Title: RHTO_00949 (Pyridoxal 4-dehydrogenase) in Rhodotorula toruloides [M7WWH0]

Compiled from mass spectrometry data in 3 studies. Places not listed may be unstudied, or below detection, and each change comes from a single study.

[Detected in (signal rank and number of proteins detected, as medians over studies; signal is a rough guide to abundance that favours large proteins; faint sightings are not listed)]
  cultured cells — rank 600 of 2600 (2 studies, 110 to 1100)

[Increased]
  xylose vs glucose as sole carbon source [Rhodotorula toruloides CBS 14 cells grown in batch bioreactor cultures under nitrogen limitation]: 45-fold (n=3)
  xylose vs glucose as carbon source, exponential phase [Rhodotorula toruloides CCT 7815 cells grown in batch bioreactors in chemically defined mineral medium]: 47-fold (n=2)

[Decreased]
  120 h stationary phase vs 48 h exponential phase [Rhodotorula toruloides cells grown on xylose in batch bioreactors]: 2.5-fold (n=3)
  168 h late stationary phase vs 48 h exponential phase [Rhodotorula toruloides cells grown on xylose in batch bioreactors]: 3.7-fold (n=3)